Title: Mus musculus Kpna7 (Importin subunit alpha-8)

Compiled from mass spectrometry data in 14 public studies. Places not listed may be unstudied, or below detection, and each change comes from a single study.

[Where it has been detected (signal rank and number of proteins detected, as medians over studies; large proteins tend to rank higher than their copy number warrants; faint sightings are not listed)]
- GT1-7 cells — no. 840 of 4200 (1 study)
- MII oocytes — no. 820 of 3800 (4 studies, 400 to 1200)
- oocytes and preimplantation embryos — no. 830 of 2600 (1 study)
- oocytes — no. 930 of 2800 (6 studies, 310 to 3900)
- late 1-cell embryo — no. 1400 of 5200 (2 studies, 1100 to 1700)
- late 2-cell embryo — no. 1400 of 5200 (2 studies, 1300 to 1600)
- 4-cell embryo — no. 1300 of 3600 (2 studies, 1300 to 1400)
- 2-cell embryo — no. 1200 of 2200 (1 study)
- metaphase II oocytes — no. 1100 of 1600 (1 study)
- full-grown oocytes — no. 1600 of 3200 (2 studies, 1300 to 1800)
- 1-cell embryo — no. 1200 of 2000 (2 studies, 1100 to 1400)
- mini-oocytes — no. 2600 of 6000 (1 study)

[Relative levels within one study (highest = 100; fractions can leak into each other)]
- MII oocytes 100, late 1-cell embryo 65, 8-cell embryo 54, 4-cell embryo 53, down to blastocyst 21

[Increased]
- postnatal day 5 vs day 2 — oocytes isolated from mouse ovaries — 8.3x (n=6)
- postnatal day 15 vs day 10 — oocytes isolated from mouse ovaries — 1.7x (n=6)

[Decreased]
- late 1-cell embryo vs MII oocyte — mouse oocytes and preimplantation embryos — 1.5x (n=3)
- 4F mini-oocytes (day 21) vs in vivo fully grown oocytes — oocyte-like cells (mini-oocytes) induced in culture from mouse embryonic stem cells vs fully grown oocytes collected from ovaries of mice — 1.6x (n=3)
- 8F mini-oocytes (day 21) vs in vivo fully grown oocytes — oocyte-like cells (mini-oocytes) induced in culture from mouse embryonic stem cells vs fully grown oocytes collected from ovaries of mice — 2.5x (n=3)